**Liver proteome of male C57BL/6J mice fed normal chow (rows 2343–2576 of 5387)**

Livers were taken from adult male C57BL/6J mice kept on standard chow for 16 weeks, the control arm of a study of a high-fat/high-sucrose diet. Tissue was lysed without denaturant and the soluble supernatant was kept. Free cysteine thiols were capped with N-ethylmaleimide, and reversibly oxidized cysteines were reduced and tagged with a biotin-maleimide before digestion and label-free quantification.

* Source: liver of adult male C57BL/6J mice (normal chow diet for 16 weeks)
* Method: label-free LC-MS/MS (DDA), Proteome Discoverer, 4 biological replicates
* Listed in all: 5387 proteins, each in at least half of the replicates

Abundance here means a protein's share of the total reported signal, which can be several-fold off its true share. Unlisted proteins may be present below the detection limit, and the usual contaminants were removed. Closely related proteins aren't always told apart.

* Dap3 (Death associated protein 3) | 18 ppm
* C9 (Complement component 9) | 18 ppm
* Spcs1 (Signal peptidase complex subunit 1) | 18 ppm
* Scyl2 (SCY1-like protein 2) | 18 ppm
* Fhit (Bis(5'-adenosyl)-triphosphatase) | 18 ppm
* Serpina6 (Corticosteroid-binding globulin) | 18 ppm
* Golga5 (Golgin subfamily A member 5) | 18 ppm
* Sf3b1 (Splicing factor 3b, subunit 1) | 18 ppm
* Ermp1 (Endoplasmic reticulum metallopeptidase 1) | 18 ppm
* Necap1 (MFLJ00061 protein) | 18 ppm
* Herc4 (Probable E3 ubiquitin-protein ligase HERC4) | 18 ppm
* Ddhd2 (Triacylglycerol hydrolase DDHD2) | 18 ppm
* Nudt2 (Bis(5'-nucleosyl)-tetraphosphatase [asymmetrical]) | 18 ppm
* Zbed5 (Coiled-coil-helix-coiled-coil-helix domain containing 2-like) | 18 ppm
* Atp2b1 (Plasma membrane calcium-transporting ATPase 1) | 18 ppm
* H3-5 (Histone H3.3C) | 18 ppm
* Ufc1 (Ubiquitin-fold modifier-conjugating enzyme 1) | 18 ppm
* Mrpl40 (39S ribosomal protein L40, mitochondrial) | 18 ppm
* Gns (N-acetylglucosamine-6-sulfatase) | 18 ppm
* Ssrp1 (FACT complex subunit SSRP1) | 18 ppm
* Serpina1b (Alpha-1-antitrypsin 1-2) | 18 ppm
* Cnot1 (CCR4-NOT transcription complex subunit 1) | 18 ppm
* Pex13 (Peroxisomal membrane protein PEX13) | 18 ppm
* Rtn4 (Reticulon-4) | 18 ppm
* Cavin2 (Caveolae-associated protein 2) | 18 ppm
* Eloc (Elongin-C) | 18 ppm
* Nono (RRM domain-containing protein) | 18 ppm
* Ppp2r2a (Serine/threonine-protein phosphatase 2A 55 kDa regulatory subunit B) | 18 ppm
* Ecm1 (Extracellular matrix protein 1) | 18 ppm
* Wasf2 (Actin-binding protein WASF2) | 18 ppm
* Stxbp2 (Syntaxin binding protein 2) | 18 ppm
* Ldlrap1 (Low density lipoprotein receptor adapter protein 1) | 18 ppm
* Glg1 (Golgi apparatus protein 1) | 18 ppm
* Ergic3 (Endoplasmic reticulum-Golgi intermediate compartment protein 3) | 18 ppm
* Pigs (GPI-anchor transamidase component PIGS) | 17 ppm
* Mvk (Mevalonate kinase) | 17 ppm
* Atpaf2 (ATP synthase mitochondrial F1 complex assembly factor 2) | 17 ppm
* Htatsf1 (17S U2 SnRNP complex component HTATSF1) | 17 ppm
* Septin8 (Septin 8) | 17 ppm
* Elac2 (Zinc phosphodiesterase ELAC protein 2) | 17 ppm
* Washc4 (WASH complex subunit 4) | 17 ppm
* Arfgap1 (ADP-ribosylation factor GTPase-activating protein 1) | 17 ppm
* Cyp2c68 (Cytochrome P450, family 2, subfamily c, polypeptide 68) | 17 ppm
* Bcap29 (B-cell receptor-associated protein 29) | 17 ppm
* Dynlrb1 (Dynein light chain roadblock-type 1) | 17 ppm
* Gapvd1 (GTPase-activating protein and VPS9 domain-containing protein 1) | 17 ppm
* Mon2 (Protein MON2 homolog) | 17 ppm
* Puf60 (Poly(U)-binding-splicing factor PUF60) | 17 ppm
* Slc16a2 (Slc16a2 protein) | 17 ppm
* Lsm4 (U6 snRNA-associated Sm-like protein LSm4) | 17 ppm
* Ddx21 (RNA helicase) | 17 ppm
* Nemf (Ribosome quality control complex subunit NEMF) | 17 ppm
* Tpk1 (Thiamine pyrophosphokinase 1) | 17 ppm
* Nckap1 (NCK-associated protein 1) | 17 ppm
* Eva1a (Protein eva-1 homolog A) | 17 ppm
* Nfia (Nuclear factor 1) | 17 ppm
* Fcgrt (Fc fragment of IgG receptor and transporter) | 17 ppm
* Psap (Prosaposin) | 17 ppm
* Sf3a3 (Splicing factor 3A subunit 3) | 17 ppm
* Vcpip1 (ubiquitinyl hydrolase 1) | 17 ppm
* Snrpa1 (U2 small nuclear ribonucleoprotein A') | 17 ppm
* Tomm40 (Mitochondrial import receptor subunit TOM40 homolog) | 17 ppm
* Pgap1 (GPI inositol-deacylase) | 17 ppm
* Ddx46 (Probable ATP-dependent RNA helicase DDX46) | 17 ppm
* Fam114a2 (Protein FAM114A2) | 17 ppm
* Mospd2 (Motile sperm domain containing 2) | 17 ppm
* Cyrib (CYFIP-related Rac1 interactor B) | 17 ppm
* Rcn1 (Reticulocalbin-1) | 17 ppm
* Ces1b (Carboxylic ester hydrolase) | 17 ppm
* Ctbp1 (C-terminal-binding protein 1) | 17 ppm
* Ppp2r5d (Serine/threonine-protein phosphatase 2A 56 kDa regulatory subunit) | 17 ppm
* Prkra (Interferon-inducible double-stranded RNA-dependent protein kinase activator A) | 17 ppm
* Prkag1 (5'-AMP-activated protein kinase subunit gamma-1) | 17 ppm
* Txndc15 (Thioredoxin domain-containing protein 15) | 17 ppm
* Dtd2 (D-aminoacyl-tRNA deacylase 2) | 17 ppm
* Lamp1 (Uncharacterized protein) | 17 ppm
* Timmdc1 (Complex I assembly factor TIMMDC1, mitochondrial) | 16 ppm
* Eif4a3 (Eukaryotic initiation factor 4A-III) | 16 ppm
* Mrpl55 (Large ribosomal subunit protein mL55) | 16 ppm
* Tbc1d8b (TBC1 domain family member 8B) | 16 ppm
* Slc4a4 (Electrogenic sodium bicarbonate cotransporter 1) | 16 ppm
* Cdkn2aip (CDKN2A-interacting protein) | 16 ppm
* Phactr4 (Phosphatase and actin regulator 4) | 16 ppm
* Slc6a12 (Transporter) | 16 ppm
* Srsf6 (Serine/arginine-rich splicing factor 6) | 16 ppm
* ND4 (NADH-ubiquinone oxidoreductase chain 4) | 16 ppm
* Commd3 (COMM domain-containing protein 3) | 16 ppm
* Cert1 (Ceramide transfer protein) | 16 ppm
* Bri3bp (BRI3-binding protein) | 16 ppm
* Taok3 (Serine/threonine-protein kinase TAO3) | 16 ppm
* Sh3glb2 (Endophilin-B2) | 16 ppm
* Spart (Spartin) | 16 ppm
* Tstd3 (Thiosulfate sulfurtransferase/rhodanese-like domain-containing protein 3) | 16 ppm
* Metap1 (Methionine aminopeptidase 1) | 16 ppm
* Tysnd1 (Peroxisomal leader peptide-processing protease) | 16 ppm
* Vps4b (vesicle-fusing ATPase) | 16 ppm
* Ube2g1 (Ubiquitin-conjugating enzyme E2 G1) | 16 ppm
* Skic2 (Superkiller complex protein 2) | 16 ppm
* Nbas (Neuroblastoma amplified sequence) | 16 ppm
* Setd3 (Actin-histidine N-methyltransferase) | 16 ppm
* Farp1 (FERM, ARHGEF and pleckstrin domain-containing protein 1) | 16 ppm
* Micos13 (MICOS complex subunit MIC13) | 16 ppm
* Nudt16 (U8 snoRNA-decapping enzyme) | 16 ppm
* Hnrnpll (Heterogeneous nuclear ribonucleoprotein L-like) | 16 ppm
* Bin1 (Bin1 protein) | 16 ppm
* Gatd1 (Glutamine amidotransferase-like class 1 domain-containing protein 1) | 16 ppm
* Ero1a (Ero1l protein) | 16 ppm
* Pcbd2 (4a-hydroxytetrahydrobiopterin dehydratase) | 16 ppm
* Nrbp2 (Nuclear receptor-binding protein 2) | 16 ppm
* Ckap4 (Cytoskeleton-associated protein 4) | 16 ppm
* Txn2 (Thioredoxin, mitochondrial) | 16 ppm
* Hpcal1 (Hippocalcin-like protein 1) | 16 ppm
* Cept1 (Choline/ethanolaminephosphotransferase 1) | 16 ppm
* Ubqln2 (Ubiquilin-2) | 16 ppm
* Dctn4 (Dynactin subunit 4) | 16 ppm
* Ufsp2 (Ufm1-specific protease 2) | 16 ppm
* Yme1l1 (ATP-dependent zinc metalloprotease YME1L1) | 16 ppm
* Farp2 (FERM, ARHGEF and pleckstrin domain-containing protein 2) | 16 ppm
* Sdc4 (Syndecan-4) | 16 ppm
* Mpp1 (55 kDa erythrocyte membrane protein) | 16 ppm
* Dcakd (Dephospho-CoA kinase domain-containing protein) | 16 ppm
* Pkn2 (Serine/threonine-protein kinase N2) | 16 ppm
* Man2c1 (alpha-mannosidase) | 16 ppm
* Fhip2a (FHF complex subunit HOOK interacting protein 2A) | 16 ppm
* Ldhb (L-lactate dehydrogenase) | 16 ppm
* Acad12 (Acyl-Coenzyme A dehydrogenase family, member 12) | 16 ppm
* Ilvbl (2-hydroxyacyl-CoA lyase 2) | 16 ppm
* Amfr (E3 ubiquitin-protein ligase AMFR) | 16 ppm
* Mrps31 (Small ribosomal subunit protein mS31) | 16 ppm
* Cops6 (COP9 signalosome complex subunit 6) | 16 ppm
* Rbbp9 (Retinoblastoma binding protein 9) | 16 ppm
* Acsl4 (Long-chain-fatty-acid--CoA ligase 4) | 16 ppm
* Adnp (Activity-dependent neuroprotector homeobox protein) | 16 ppm
* Bsdc1 (BSD domain-containing protein 1) | 16 ppm
* Lsm8 (U6 snRNA-associated Sm-like protein LSm8) | 16 ppm
* Ccdc93 (Coiled-coil domain-containing protein 93) | 16 ppm
* Agt (Angiotensinogen) | 16 ppm
* Brap (BRCA1-associated protein) | 16 ppm
* Ddx42 (ATP-dependent RNA helicase DDX42) | 16 ppm
* Ipo4 (Importin-4) | 16 ppm
* Vamp3 (Vesicle-associated membrane protein 3) | 16 ppm
* Pard3 (Par-3 (Partitioning defective 3) homolog (C. elegans)) | 16 ppm
* Erlec1 (Endoplasmic reticulum lectin) | 16 ppm
* Fars2 (Phenylalanine--tRNA ligase, mitochondrial) | 16 ppm
* Pym1 (Partner of Y14 and mago) | 16 ppm
* Dnajc5 (DnaJ homolog subfamily C member 5) | 16 ppm
* Agmo (Alkylglycerol monooxygenase) | 16 ppm
* Uba3 (NEDD8-activating enzyme E1 catalytic subunit) | 15 ppm
* Skic3 (Superkiller complex protein 3) | 15 ppm
* Gopc (Golgi associated PDZ and coiled-coil motif containing) | 15 ppm
* Serpind1 (Heparin cofactor 2) | 15 ppm
* Fam114a1 (Protein Noxp20) | 15 ppm
* Abca8b (ABC-type organic anion transporter ABCA8B) | 15 ppm
* Icam1 (Intercellular adhesion molecule 1) | 15 ppm
* Retreg2 (Reticulophagy regulator 2) | 15 ppm
* Gnpda1 (Glucosamine-6-phosphate deaminase 1) | 15 ppm
* Mrps21 (Mitochondrial ribosomal protein S21) | 15 ppm
* Mrpl37 (Large ribosomal subunit protein mL37) | 15 ppm
* Pcmtd1 (Protein-L-isoaspartate (D-aspartate) O-methyltransferase domain containing 1) | 15 ppm
* Rnmt (mRNA cap guanine-N(7) methyltransferase) | 15 ppm
* Znf598 (E3 ubiquitin-protein ligase ZNF598) | 15 ppm
* Opa3 (Optic atrophy 3 protein homolog) | 15 ppm
* Atp6v1d (V-type proton ATPase subunit D) | 15 ppm
* Ppm1f (Protein phosphatase 1F) | 15 ppm
* Araf (Serine/threonine-protein kinase A-Raf) | 15 ppm
* Hs1bp3 (HCLS1-binding protein 3) | 15 ppm
* Pex3 (Peroxisomal assembly protein PEX3) | 15 ppm
* Zfand6 (AN1-type zinc finger protein 6) | 15 ppm
* INPP5B (phosphoinositide 5-phosphatase) | 15 ppm
* Gna11 (Guanine nucleotide-binding protein subunit alpha-11) | 15 ppm
* Cd36 (Platelet glycoprotein 4) | 15 ppm
* Myo1c (Unconventional myosin-Ic) | 15 ppm
* Mrps6 (Small ribosomal subunit protein bS6m) | 15 ppm
* Gbp2 (Guanylate-binding protein 2) | 15 ppm
* Mta2 (Metastasis-associated protein MTA2) | 15 ppm
* Grtp1 (Growth hormone-regulated TBC protein 1) | 15 ppm
* B4galnt1 (Beta-1,4-N-acetyl-galactosaminyl transferase 1) | 15 ppm
* Rai14 (Ankycorbin) | 15 ppm
* Bdh2 (3-hydroxybutyrate dehydrogenase, type 2) | 15 ppm
* Cisd2 (CDGSH iron-sulfur domain-containing protein 2) | 15 ppm
* Myh14 (Myosin-14) | 15 ppm
* Ap1s1 (AP-1 complex subunit sigma-1A) | 15 ppm
* Cmpk2 (UMP-CMP kinase 2, mitochondrial) | 15 ppm
* Smap2 (Stromal membrane-associated protein 2) | 15 ppm
* Txlna (Alpha-taxilin) | 15 ppm
* Rabgap1 (Rab GTPase-activating protein 1) | 15 ppm
* Alg5 (dolichyl-phosphate beta-glucosyltransferase) | 15 ppm
* Kif1c (MKIAA0706 protein) | 15 ppm
* Cpped1 (Serine/threonine-protein phosphatase CPPED1) | 15 ppm
* Abcb6 (ATP-binding cassette sub-family B member 6) | 15 ppm
* Ank3 (Ankyrin 3, epithelial) | 15 ppm
* Mapk14 (Mitogen-activated protein kinase 14) | 15 ppm
* Aip (AH receptor-interacting protein) | 15 ppm
* Rala (Ras-related protein Ral-A) | 15 ppm
* Tex2 (Testis-expressed protein 2) | 15 ppm
* Zc3h18 (Zinc finger CCCH-type containing 18) | 15 ppm
* Gatm (Glycine amidinotransferase, mitochondrial) | 15 ppm
* Nck1 (SH2/SH3 adapter protein Nck1) | 15 ppm
* Cog4 (Conserved oligomeric Golgi complex subunit 4) | 15 ppm
* Sfxn5 (Sideroflexin-5) | 14 ppm
* Xrcc6 (X-ray repair complementing defective repair in Chinese hamster cells 6) | 14 ppm
* Slc35a4 (Solute carrier family 35, member A4) | 14 ppm
* Tcf25 (Ribosome quality control complex subunit TCF25) | 14 ppm
* Prmt1 (Protein arginine N-methyltransferase 1) | 14 ppm
* Exoc4 (Exocyst complex component Sec8) | 14 ppm
* Pon2 (Serum paraoxonase/arylesterase 2) | 14 ppm
* Stx8 (Syntaxin-8) | 14 ppm
* Mrps34 (Small ribosomal subunit protein mS34) | 14 ppm
* G6pdx (Glucose-6-phosphate 1-dehydrogenase) | 14 ppm
* Dmd (Dystrophin Dp71b) | 14 ppm
* Ube2d2 (Ubiquitin-conjugating enzyme E2 D2) | 14 ppm
* Timm17b (Mitochondrial import inner membrane translocase subunit TIM17) | 14 ppm
* Pi4ka (Phosphatidylinositol 4-kinase alpha) | 14 ppm
* Q8VE95 (UPF0598 protein C8orf82 homolog) | 14 ppm
* Insr (Tyrosine-protein kinase receptor) | 14 ppm
* Zpr1 (Zinc finger ZPR1-type domain-containing protein) | 14 ppm
* Evi5 (Ecotropic viral integration site 5) | 14 ppm
* Rnf20 (E3 ubiquitin-protein ligase BRE1A) | 14 ppm
* Srsf5 (Serine and arginine-rich splicing factor 5) | 14 ppm
* Top2b (DNA topoisomerase 2-beta) | 14 ppm
* Ifih1 (RNA helicase) | 14 ppm
* Rhog (Rho-related GTP-binding protein RhoG) | 14 ppm
* Chka (Choline kinase alpha) | 14 ppm
* Cmc1 (COX assembly mitochondrial protein homolog) | 14 ppm
* Mrps14 (Small ribosomal subunit protein uS14m) | 14 ppm
* Tom1 (Target of myb1 trafficking protein) | 14 ppm
* Lsm3 (U6 snRNA-associated Sm-like protein LSm3) | 14 ppm
* Actl6a (Actin-like protein 6A) | 14 ppm
* Mrps25 (Small ribosomal subunit protein mS25) | 14 ppm
* Pfdn4 (Prefoldin subunit 4) | 14 ppm
* Lmo7 (LIM domain only 7) | 14 ppm
* Ppp4c (Serine/threonine-protein phosphatase 4 catalytic subunit) | 14 ppm
* Lgalsl (Galectin-related protein) | 14 ppm
* Matr3 (MKIAA0723 protein) | 14 ppm